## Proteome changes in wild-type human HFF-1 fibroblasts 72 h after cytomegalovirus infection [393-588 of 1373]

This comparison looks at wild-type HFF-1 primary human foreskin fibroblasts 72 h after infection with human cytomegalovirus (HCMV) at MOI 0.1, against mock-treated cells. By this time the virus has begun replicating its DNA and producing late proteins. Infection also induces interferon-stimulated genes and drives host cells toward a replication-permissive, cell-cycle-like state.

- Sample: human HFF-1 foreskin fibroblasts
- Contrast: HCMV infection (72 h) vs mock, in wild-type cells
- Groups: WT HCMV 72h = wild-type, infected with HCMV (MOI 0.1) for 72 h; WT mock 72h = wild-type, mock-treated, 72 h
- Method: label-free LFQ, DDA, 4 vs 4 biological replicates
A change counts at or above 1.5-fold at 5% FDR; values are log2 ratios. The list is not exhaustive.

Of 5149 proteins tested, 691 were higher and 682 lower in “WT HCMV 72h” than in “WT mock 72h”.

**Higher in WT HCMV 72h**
- VAMP2 Vesicle-associated membrane protein 2: +1.0, 3/3 agree
- SAFB2 Scaffold attachment factor B2: +1.0, 4/4 agree
- PLXNA2 Plexin-A2: +1.0, 4/4 agree
- EP400 E1A-binding protein p400: +1.0, 4/4 agree
- RRP7A Ribosomal RNA-processing protein 7 homolog A: +1.0, 4/4 agree
- M6PR Cation-dependent mannose-6-phosphate receptor: +1.0, 4/4 agree
- CDK1 Cyclin-dependent kinase 1: +1.0, 4/4 agree
- UBAC2 Ubiquitin-associated domain-containing protein 2: +1.0, 4/4 agree
- PCNA Proliferating cell nuclear antigen: +1.0, 4/4 agree
- ME2 NAD-dependent malic enzyme, mitochondrial: +1.0, 4/4 agree
- RETSAT All-trans-retinol 13,14-reductase: +1.0, 4/4 agree
- SEC23B Protein transport protein Sec23B: +1.0, 4/4 agree
- ST7 Suppressor of tumorigenicity 7 protein: +1.0, 4/4 agree
- IDH3A Isocitrate dehydrogenase [NAD] subunit alpha, mitochondrial: +1.0, 4/4 agree
- ECM1 Extracellular matrix protein 1: +1.0, 4/4 agree
- GFM1 Elongation factor G, mitochondrial: +1.0, 4/4 agree
- H1-0 Histone H1.0: +1.0, 4/4 agree
- RBBP6 E3 ubiquitin-protein ligase RBBP6: +1.0, 4/4 agree
- CCDC134 Coiled-coil domain-containing protein 134: +1.0, 4/4 agree
- RTN1 Reticulon-1: +1.0, 4/4 agree
- MRPS16 Small ribosomal subunit protein bS16m: +1.0, 3/3 agree
- HERC2 E3 ubiquitin-protein ligase HERC2: +1.0, 4/4 agree
- TIMMDC1 Complex I assembly factor TIMMDC1, mitochondrial: +1.0, 4/4 agree
- ICAM1 Intercellular adhesion molecule 1: +1.0, 4/4 agree
- RPA3 Replication protein A 14 kDa subunit: +1.0, 4/4 agree
- PSMB9 Proteasome subunit beta type-9: +1.0, 4/4 agree
- ADARB1 Double-stranded RNA-specific editase 1: +1.0, 4/4 agree
- ARL6IP1 ADP-ribosylation factor-like protein 6-interacting protein 1: +1.0, 4/4 agree
- ZCCHC8 Zinc finger CCHC domain-containing protein 8: +1.0, 4/4 agree
- GALNT7 N-acetylgalactosaminyltransferase 7: +1.0, 4/4 agree
- MDC1 Mediator of DNA damage checkpoint protein 1: +1.0, 4/4 agree
- HSPA9 Stress-70 protein, mitochondrial: +1.0, 4/4 agree
- OGDH 2-oxoglutarate dehydrogenase complex component E1: +1.0, 4/4 agree
- RFC2 Replication factor C subunit 2: +1.0, 4/4 agree
- EIF2AK2 Interferon-induced, double-stranded RNA-activated protein kinase: +1.0, 4/4 agree
- RANBP6 Ran-binding protein 6: +1.0, 4/4 agree
- PTDSS2 Phosphatidylserine synthase 2: +1.0, 4/4 agree
- TRPV2 Transient receptor potential cation channel subfamily V member 2: +1.0, 4/4 agree
- SV2A Synaptic vesicle glycoprotein 2A: +1.0, 4/4 agree
- NSDHL Sterol-4-alpha-carboxylate 3-dehydrogenase, decarboxylating: +1.0, 4/4 agree
- MYEF2 Myelin expression factor 2: +1.0, 4/4 agree
- TMX1 Thioredoxin-related transmembrane protein 1: +1.0, 4/4 agree
- WDR43 WD repeat-containing protein 43: +1.0, 4/4 agree
- AGRN Agrin: +1.0, 4/4 agree
- ENO2 Gamma-enolase: +1.0, 4/4 agree
- HSCB Iron-sulfur cluster co-chaperone protein HscB: +1.0, 4/4 agree
- TAX1BP1 Tax1-binding protein 1: +0.9, 2/2 agree
- HIP1R Huntingtin-interacting protein 1-related protein: +0.9, 4/4 agree
- SLC25A25 Mitochondrial adenyl nucleotide antiporter SLC25A25: +0.9, 4/4 agree
- TOR1A Torsin-1A: +0.9, 4/4 agree
- LPCAT1 Lysophosphatidylcholine acyltransferase 1: +0.9, 4/4 agree
- BRD8 Bromodomain-containing protein 8: +0.9, 4/4 agree
- SUPV3L1 ATP-dependent RNA helicase SUPV3L1, mitochondrial: +0.9, 4/4 agree
- CYP2U1 Cytochrome P450 2U1: +0.9, 4/4 agree
- AGPAT4 1-acyl-sn-glycerol-3-phosphate acyltransferase delta: +0.9, 4/4 agree
- DERL1 Derlin-1: +0.9, 4/4 agree
- SUZ12 Polycomb protein SUZ12: +0.9, 4/4 agree
- TOMM5 Mitochondrial import receptor subunit TOM5 homolog: +0.9, 4/4 agree
- LRWD1 Leucine-rich repeat and WD repeat-containing protein 1: +0.9, 4/4 agree
- LAP3 Cytosol aminopeptidase: +0.9, 4/4 agree
- MRPS12 Small ribosomal subunit protein uS12m: +0.9, 4/4 agree
- RFC1 Replication factor C subunit 1: +0.9, 4/4 agree
- SIN3B Paired amphipathic helix protein Sin3b: +0.9, 4/4 agree
- MT-CO3 Cytochrome c oxidase subunit 3: +0.9, 4/4 agree
- ORC4 Origin recognition complex subunit 4: +0.9, 4/4 agree
- RFC5 Replication factor C subunit 5: +0.9, 4/4 agree
- FDFT1 Squalene synthase: +0.9, 4/4 agree
- SYVN1 E3 ubiquitin-protein ligase synoviolin: +0.9, 4/4 agree
- HMGCS1 Hydroxymethylglutaryl-CoA synthase, cytoplasmic: +0.9, 4/4 agree
- WAC WW domain-containing adapter protein with coiled-coil: +0.9, 4/4 agree
- ZC3H11A Zinc finger CCCH domain-containing protein 11A: +0.9, 4/4 agree
- POLE3 DNA polymerase epsilon subunit 3: +0.9, 4/4 agree
- HTATIP2 Protein HTATIP2: +0.9, 4/4 agree
- SSBP1 Single-stranded DNA-binding protein, mitochondrial: +0.9, 4/4 agree
- DKK3 Dickkopf-related protein 3: +0.9, 3/3 agree
- DDX24 ATP-dependent RNA helicase DDX24: +0.9, 4/4 agree
- CISD1 CDGSH iron-sulfur domain-containing protein 1: +0.9, 4/4 agree
- TIMM23/TIMM23B Mitochondrial import inner membrane translocase subunit Tim23: +0.9, 4/4 agree
- PEX3 Peroxisomal biogenesis factor 3: +0.9, 4/4 agree
- DEGS1 Sphingolipid delta(4)-desaturase DES1: +0.9, 4/4 agree
- TFAM Transcription factor A, mitochondrial: +0.9, 4/4 agree
- NT5DC3 5'-nucleotidase domain-containing protein 3: +0.9, 4/4 agree
- GNPTG N-acetylglucosamine-1-phosphotransferase subunit gamma: +0.9, 4/4 agree
- SERPINE1 Plasminogen activator inhibitor 1: +0.9, 4/4 agree
- GNL3L Guanine nucleotide-binding protein-like 3-like protein: +0.9, 4/4 agree
- DHODH Dihydroorotate dehydrogenase (quinone), mitochondrial: +0.9, 4/4 agree
- MCAT Malonyl-CoA-acyl carrier protein transacylase, mitochondrial: +0.9, 4/4 agree
- IDH3G Isocitrate dehydrogenase [NAD] subunit gamma, mitochondrial: +0.9, 4/4 agree
- LMF2 Lipase maturation factor 2: +0.9, 4/4 agree
- MALSU1 Mitochondrial assembly of ribosomal large subunit protein 1: +0.9, 4/4 agree
- JAGN1 Protein jagunal homolog 1: +0.9, 4/4 agree
- EDEM3 ER degradation-enhancing alpha-mannosidase-like protein 3: +0.9, 4/4 agree
- FXN Frataxin, mitochondrial: +0.9, 4/4 agree
- IMP3 U3 small nucleolar ribonucleoprotein protein IMP3: +0.9, 4/4 agree
- EBP 3-beta-hydroxysteroid-Delta(8),Delta(7)-isomerase: +0.9, 4/4 agree
- TRIM27 Zinc finger protein RFP: +0.9, 4/4 agree
- RCL1 RNA 3'-terminal phosphate cyclase-like protein: +0.9, 4/4 agree
- MRPS6 Small ribosomal subunit protein bS6m: +0.9, 4/4 agree

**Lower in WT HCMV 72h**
- EHBP1 EH domain-binding protein 1: -1.1, 4/4 agree
- SELENBP1 Methanethiol oxidase: -1.1, 4/4 agree
- KANK2 KN motif and ankyrin repeat domain-containing protein 2: -1.1, 4/4 agree
- VASN Vasorin: -1.1, 4/4 agree
- SIDT2 SID1 transmembrane family member 2: -1.1, 4/4 agree
- CNN1 Calponin-1: -1.1, 4/4 agree
- SEPTIN9 Septin-9: -1.1, 4/4 agree
- TAX1BP3 Tax1-binding protein 3: -1.1, 4/4 agree
- SMAD3 Mothers against decapentaplegic homolog 3: -1.1, 4/4 agree
- NEMF Ribosome quality control complex subunit NEMF: -1.1, 4/4 agree
- THBS2 Thrombospondin-2: -1.1, 2/2 agree
- TPM4 Tropomyosin alpha-4 chain: -1.1, 4/4 agree
- ATP2B4 Plasma membrane calcium-transporting ATPase 4: -1.1, 4/4 agree
- PDLIM4 PDZ and LIM domain protein 4: -1.1, 4/4 agree
- LGALS3 Galectin-3: -1.1, 4/4 agree
- TRIM16/TRIM16L Tripartite motif-containing protein 16: -1.1, 2/2 agree
- GLT8D2 Glycosyltransferase 8 domain-containing protein 2: -1.1, 4/4 agree
- SHC1 SHC-transforming protein 1: -1.1, 4/4 agree
- ACTC1/ACTA1 Actin, alpha cardiac muscle 1: -1.1, 4/4 agree
- GLRX Glutaredoxin-1: -1.1, 4/4 agree
- LASP1 LIM and SH3 domain protein 1: -1.1, 4/4 agree
- MYH10 Myosin-10: -1.1, 4/4 agree
- FLNA Filamin-A: -1.1, 4/4 agree
- SEC14L2 SEC14-like protein 2: -1.1, 4/4 agree
- SLC16A2 Monocarboxylate transporter 8: -1.1, 4/4 agree
- EPHA4 Ephrin type-A receptor 4: -1.1, 2/2 agree
- CD248 Endosialin: -1.1, 4/4 agree
- FAM114A1 Protein NOXP20: -1.1, 4/4 agree
- GSTM2 Glutathione S-transferase Mu 2: -1.1, 4/4 agree
- TXNRD1 Thioredoxin reductase 1, cytoplasmic: -1.1, 4/4 agree
- MTCL1 Microtubule cross-linking factor 1: -1.1, 4/4 agree
- HDAC7 Histone deacetylase 7: -1.1, 4/4 agree
- MYH9 Myosin-9: -1.1, 4/4 agree
- DPYSL3 Dihydropyrimidinase-related protein 3: -1.1, 4/4 agree
- LTBP1 Latent-transforming growth factor beta-binding protein 1: -1.1, 3/3 agree
- PTPRS Receptor-type tyrosine-protein phosphatase S: -1.1, 4/4 agree
- HSPG2 Basement membrane-specific heparan sulfate proteoglycan core protein: -1.0, 4/4 agree
- UACA Uveal autoantigen with coiled-coil domains and ankyrin repeats: -1.0, 4/4 agree
- CDC42BPA Serine/threonine-protein kinase MRCK alpha: -1.0, 4/4 agree
- DOCK11 Dedicator of cytokinesis protein 11: -1.0, 4/4 agree
- UBFD1 Ubiquitin domain-containing protein UBFD1: -1.0, 3/3 agree
- ASS1 Argininosuccinate synthase: -1.0, 4/4 agree
- OCC1 Overexpressed in colon carcinoma 1 protein: -1.0, 4/4 agree
- SIPA1L1 Signal-induced proliferation-associated 1-like protein 1: -1.0, 4/4 agree
- CSRP1 Cysteine and glycine-rich protein 1: -1.0, 4/4 agree
- CCDC80 Coiled-coil domain-containing protein 80: -1.0, 3/3 agree
- INPP4B Inositol polyphosphate 4-phosphatase type II: -1.0, 4/4 agree
- CTIF CBP80/20-dependent translation initiation factor: -1.0, 4/4 agree
- SSH3 Protein phosphatase Slingshot homolog 3: -1.0, 4/4 agree
- SETD7 Histone-lysine N-methyltransferase SETD7: -1.0, 4/4 agree
- LZTFL1 Leucine zipper transcription factor-like protein 1: -1.0, 2/2 agree
- ALCAM CD166 antigen: -1.0, 4/4 agree
- FHOD1 FH1/FH2 domain-containing protein 1: -1.0, 4/4 agree
- LOXL4 Lysyl oxidase homolog 4: -1.0, 4/4 agree
- MAP1A Microtubule-associated protein 1A: -1.0, 4/4 agree
- NID2 Nidogen-2: -1.0, 4/4 agree
- COBLL1 Cordon-bleu protein-like 1: -1.0, 4/4 agree
- TNS1 Tensin-1: -1.0, 4/4 agree
- EHD3 EH domain-containing protein 3: -1.0, 4/4 agree
- AARS1 Alanine--tRNA ligase, cytoplasmic: -1.0, 4/4 agree
- PRRX1 Paired mesoderm homeobox protein 1: -1.0, 4/4 agree
- FSCN1 Fascin: -1.0, 4/4 agree
- CAP2 Adenylyl cyclase-associated protein 2: -1.0, 4/4 agree
- CD99L2 CD99 antigen-like protein 2: -1.0, 3/3 agree
- COPZ2 Coatomer subunit zeta-2: -1.0, 2/2 agree
- PAPSS2 Bifunctional 3'-phosphoadenosine 5'-phosphosulfate synthase 2: -1.0, 4/4 agree
- BACC1 BPTF-associated chromatin complex component 1: -1.0, 4/4 agree
- GNAQ Guanine nucleotide-binding protein G(q) subunit alpha: -1.0, 4/4 agree
- PRAG1 Inactive tyrosine-protein kinase PRAG1: -1.0, 4/4 agree
- NT5DC2 5'-nucleotidase domain-containing protein 2: -1.0, 4/4 agree
- KCTD12 BTB/POZ domain-containing protein KCTD12: -1.0, 4/4 agree
- SORBS3 Vinexin: -1.0, 4/4 agree
- ACTN1 Alpha-actinin-1: -1.0, 4/4 agree
- AKR7A2 Aflatoxin B1 aldehyde reductase member 2: -1.0, 4/4 agree
- SUGP2 SURP and G-patch domain-containing protein 2: -1.0, 4/4 agree
- WDR91 WD repeat-containing protein 91: -1.0, 2/2 agree
- TLN1 Talin-1: -1.0, 4/4 agree
- CD99 CD99 antigen: -1.0, 4/4 agree
- LIPA Lysosomal acid lipase/cholesteryl ester hydrolase: -1.0, 4/4 agree
- CLIC4 Chloride intracellular channel protein 4: -1.0, 4/4 agree
- PRDX6 Peroxiredoxin-6: -1.0, 4/4 agree
- PEAK1 Inactive tyrosine-protein kinase PEAK1: -1.0, 4/4 agree
- RRAS Ras-related protein R-Ras: -1.0, 4/4 agree
- LIMS1 LIM and senescent cell antigen-like-containing domain protein 1: -1.0, 4/4 agree
- RFTN1 Raftlin: -1.0, 4/4 agree
- MID1 E3 ubiquitin-protein ligase Midline-1: -1.0, 4/4 agree
- ERBIN Erbin: -1.0, 4/4 agree
- CARHSP1 Calcium-regulated heat-stable protein 1: -1.0, 4/4 agree
- ENAH Protein enabled homolog: -1.0, 4/4 agree
- DBNL Drebrin-like protein: -1.0, 4/4 agree
- MICAL1 [F-actin]-monooxygenase MICAL1: -1.0, 4/4 agree
- AAK1 AP2-associated protein kinase 1: -1.0, 4/4 agree
- SPARC SPARC: -1.0, 4/4 agree
- PLIN3 Perilipin-3: -1.0, 4/4 agree
- LRP1 Prolow-density lipoprotein receptor-related protein 1: -1.0, 4/4 agree
- SEPTIN7 Septin-7: -1.0, 4/4 agree
- PPP3CB Serine/threonine-protein phosphatase 2B catalytic subunit beta isoform: -1.0, 4/4 agree
- ILK Scaffold protein ILK: -0.9, 4/4 agree